## NPC2 NPC intracellular cholesterol transporter 2 in Chlorocebus sabaeus

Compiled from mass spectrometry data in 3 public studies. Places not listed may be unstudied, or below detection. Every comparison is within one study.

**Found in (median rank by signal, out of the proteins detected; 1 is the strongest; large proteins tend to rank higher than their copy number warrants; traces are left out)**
  COS-7 cells: no. 1600 of 7900 (1 study)
  Vero E6 cells (Chlorocebus sabaeus with Severe acute respiratory syndrome coronavirus 2): no. 1400 of 5300 (2 studies, 1200 to 1600)

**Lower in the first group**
  Vero E6 African green monkey kidney cells | SARS-CoV-2 infection (24 h) vs mock | 1.9× (n=3)